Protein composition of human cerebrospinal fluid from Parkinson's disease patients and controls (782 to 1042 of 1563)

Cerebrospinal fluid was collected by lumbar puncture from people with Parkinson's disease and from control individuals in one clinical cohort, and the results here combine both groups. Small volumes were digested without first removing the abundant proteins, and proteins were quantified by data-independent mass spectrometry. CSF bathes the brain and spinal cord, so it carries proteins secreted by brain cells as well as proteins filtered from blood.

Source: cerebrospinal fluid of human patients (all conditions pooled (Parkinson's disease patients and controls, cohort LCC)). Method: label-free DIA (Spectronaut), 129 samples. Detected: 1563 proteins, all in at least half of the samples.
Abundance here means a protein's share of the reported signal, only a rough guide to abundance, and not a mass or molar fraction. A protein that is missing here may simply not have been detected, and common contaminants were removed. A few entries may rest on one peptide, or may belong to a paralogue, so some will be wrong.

rank	gene_name	protein_id	amount (ppm)
782	PGK1	P00558	73
783	MANEAL	Q5VSG8	73
784	COL14A1	Q05707	73
785	TXNDC17	Q9BRA2	73
786	VCAM1	P19320	73
787	ADM	P35318	73
788	NRP2	O60462	73
789	COL3A1	P02461	73
790	AQP4	P55087	73
791	PCSK9	Q8NBP7	72
792	LSR	Q86X29	72
793	SRGN	P10124	72
794	NLGN4X/NLGN4Y	Q8N0W4	72
795	RNASE6	Q93091	72
796	NSF	P46459	72
797	CANX	P27824	71
798	NOTCH2	Q04721	71
799	ENO1	P06733	71
800	KIAA0319L	Q8IZA0	71
801	GRN	P28799	71
802	UNC5C	O95185	70
803	SPRN	Q5BIV9	70
804	DDTL/DDT	A6NHG4	70
805	COL6A3	P12111	70
806	ADAM23	O75077	70
807	PTPRK	Q15262	70
808	SFRP4	Q6FHJ7	70
809	FTH1	P02794	69
810	ENPP4	Q9Y6X5	69
811	SLC5A5	Q92911	69
812	ADA2	Q9NZK5	69
813	FABP3	P05413	69
814	SIRPB1	O00241	69
815	MLEC	Q14165	69
816	ICAM2	P13598	69
817	HLA-A	P04439	68
818	LAMB1	P07942	68
819	TMED4	Q7Z7H5	68
820	MGAT2	Q10469	68
821	EGFR	P00533	68
822	ENPP5	Q9UJA9	68
823	HSPA13	P48723	68
824	PSAT1	Q9Y617	67
825	PRRT1	Q99946	67
826	NPTN	Q9Y639	67
827	CRIPTO	P13385	67
828	CDH11	P55287	67
829	PTPRM	P28827	67
830	PDIA3	P30101	67
831	DSG2	Q14126	67
832	IGLV1-40	P01703	67
833	LAMA2	P24043	67
834	FGL2	Q14314	67
835	PITHD1	Q9GZP4	67
836	LIPA	P38571	66
837	CALB1	P05937	66
838	GPLD1	P80108	66
839	LGALS3	P17931	66
840	MANBA	O00462	66
841	MAN2A1	Q16706	66
842	SEMA6D	Q8NFY4	66
843	GOLM2	Q6P4E1	66
844	CDH22	Q9UJ99	66
845	COTL1	Q14019	66
846	ERN1	O75460	65
847	CDH8	P55286	65
848	PRRT2	Q7Z6L0	65
849	STC2	O76061	65
850	DGCR2	P98153	65
851	MAN1B1	Q9UKM7	65
852	CARTPT	Q16568	65
853	PLA2G15	Q8NCC3	65
854	IGLV2-8	P01709	64
855	ADGRB1	O14514	64
856	MARCKS	P29966	64
857	DYNLL1	P63167	64
858	CHI3L2	Q15782	63
859	COL6A2	P12110	63
860	UBR4	Q5T4S7	63
861	GSTO1	P78417	63
862	LCP1	P13796	63
863	HLA-B	P01889	63
864	ADAMDEC1	O15204	62
865	PLXNB3	Q9ULL4	62
866	IGLV5-37	A0A075B6J1	62
867	MAN1A2	O60476	62
868	DCC	P43146	62
869	ANGPTL2	Q9UKU9	62
870	IGKV1-27	A0A075B6S5	62
871	ST8SIA3	O43173	61
872	HSPA1A/HSPA1B	P0DMV8	61
873	SLITRK3	O94933	61
874	CACHD1	Q5VU97	61
875	MB	P02144	61
876	CST4	P01036	61
877	CLSTN2	Q9H4D0	61
878	NUTF2	P61970	61
879	SORCS1	Q8WY21	60
880	SDC2	P34741	60
881	ADAMTS8	Q9UP79	60
882	IGFBPL1	Q8WX77	60
883	CACNA2D2	Q9NY47	60
884	SEMA6A	Q9H2E6	60
885	NAGLU	P54802	60
886	F13B	P05160	60
887	SPINT1	O43278	60
888	QSOX2	Q6ZRP7	60
889	DTD1	Q8TEA8	60
890	HLA-DRB1	P01911	60
891	FAM3A	P98173	60
892	MRC1	P22897	60
893	IGLV7-46	A0A075B6I9	59
894	ZP2	Q05996	59
895	SERPINA10	Q9UK55	59
896	CRP	P02741	59
897	DNER	Q8NFT8	59
898	STAB1	Q9NY15	59
899	SEMA6B	Q9H3T3	59
900	PGRMC1	O00264	59
901	AP2B1	P63010	59
902	PCDH8	O95206	59
903	PTPRF	P10586	59
904	PILRA	Q9UKJ1	59
905	RAB4A	P20338	58
906	CRIP1	P50238	58
907	BCAM	P50895	58
908	PFN1	P07737	58
909	VIP	P01282	58
910	HYAL1	Q12794	58
911	COL12A1	Q99715	58
912	ICAM1	P05362	58
913	OLFML2A	Q68BL7	58
914	MSTN	O14793	58
915	ATP1A3	P13637	58
916	CNTN6	Q9UQ52	58
917	CSPG4	Q6UVK1	58
918	SERPINE2	P07093	57
919	ITGB1	P05556	57
920	P4HB	P07237	57
921	GOT2	P00505	57
922	FUT11	Q495W5	57
923	SHBG	P04278	57
924	TICAM2/TMED7	Q86XR7	57
925	GABARAPL2	P60520	57
926	NELL1	Q92832	57
927	BST1	Q10588	57
928	LRRC4	Q9HBW1	57
929	CHID1	Q9BWS9	57
930	GALNS	P34059	57
931	RTBDN	Q9BSG5	57
932	GNAS	O95467	57
933	MSLN	Q13421	57
934	PLXNA1	Q9UIW2	57
935	GJA1	P17302	57
936	CRISP3	P54108	56
937	PAPPA2	Q9BXP8	56
938	CNTN4	Q8IWV2	56
939	HPRT1	P00492	56
940	FTL	P02792	56
941	SPON2	Q9BUD6	56
942	GASK1B	Q6UWH4	56
943	COX16	Q9P0S2	56
944	DDAH2	O95865	55
945	UNC5D	Q6UXZ4	55
946	BGN	P21810	55
947	PALM	O75781	55
948	CDH1	P12830	55
949	ANTXR1	Q9H6X2	54
950	HDHD2	Q9H0R4	54
951	MRC2	Q9UBG0	54
952	ADAM15	Q13444	53
953	NSG2	Q9Y328	53
954	PLOD1	Q02809	53
955	METRN	Q9UJH8	53
956	HEG1	Q9ULI3	53
957	ANPEP	P15144	53
958	B4GALNT1	Q00973	53
959	IGKV6D-21	A0A0A0MT36	53
960	PRRG1	O14668	53
961	FSTL5	Q8N475	53
962	PTPRT	O14522	52
963	PLOD3	O60568	52
964	S100A4	P26447	52
965	ADGRB3	O60242	52
966	LINGO3	P0C6S8	52
967	LBP	P18428	52
968	LRRN1	Q6UXK5	52
969	CPN1	P15169	52
970	ZFPL1	O95159	52
971	CHRD	Q9H2X0	51
972	UBE2L3	P68036	51
973	COL4A2	P08572	51
974	TPBG	Q13641	51
975	ANXA5	P08758	51
976	HLA-DRA	P01903	51
977	MDH2	P40926	51
978	F11	P03951	51
979	GGT7	Q9UJ14	50
980	SH3BGRL3	Q9H299	50
981	C4BPA	P04003	50
982	IMPA1	P29218	50
983	COL4A1	P02462	50
984	YWHAB	P31946	50
985	CA10	Q9NS85	50
986	SYT11	Q9BT88	50
987	IGHV4-38-2	P0DP08	50
988	GALNT1	Q10472	49
989	LRRTM2	O43300	49
990	GABARAPL1	Q9H0R8	49
991	VNN1	O95497	49
992	APMAP	Q9HDC9	49
993	NCSTN	Q92542	49
994	SIL1	Q9H173	49
995	MATN2	O00339	49
996	KIAA1549L	Q6ZVL6	49
997	LAMC1	P11047	49
998	GABRA1/GABRA3/GABRA2	P14867	48
999	CHST15	Q7LFX5	48
1000	SEMA3B	Q13214	48
1001	ADAM9	Q13443	48
1002	FAM20B	O75063	48
1003	CDH10	Q9Y6N8	48
1004	UQCC4	Q4G0I0	48
1005	TMEM132C	Q8N3T6	48
1006	DLD	P09622	48
1007	SCN4B	Q8IWT1	48
1008	DPP10	Q8N608	48
1009	ST6GALNAC1	Q9NSC7	47
1010	LAMB2	P55268	47
1011	GBA1	P04062	47
1012	UCHL1	P09936	47
1013	NLGN2	Q8NFZ4	47
1014	SEMA3C	Q99985	47
1015	THBS2	P35442	47
1016	RCN2	Q14257	47
1017	EFNB3	Q15768	47
1018	MERTK	Q12866	47
1019	GRB2	P62993	47
1020	PCDH10	Q9P2E7	46
1021	PCDHGC3	Q9UN70	46
1022	RTTN	Q86VV8	46
1023	IGF2R	P11717	46
1024	LTBP1	Q14766	46
1025	ESAM	Q96AP7	46
1026	FCGRT	P55899	46
1027	CD84	Q9UIB8	46
1028	APOB	P04114	46
1029	EDN3	P14138	46
1030	GSS	P48637	46
1031	XYLT1	Q86Y38	46
1032	LGMN	Q99538	46
1033	THSD4	Q6ZMP0	46
1034	TMEM132B	Q14DG7	46
1035	SH3BGRL	O75368	46
1036	SELENOW	P63302	45
1037	PRDX6	P30041	45
1038	KIAA0319	Q5VV43	45
1039	SPRING1	Q9H741	45
1040	GPI	P06744	45
1041	VWA1	Q6PCB0	45
1042	ENPP6	Q6UWR7	45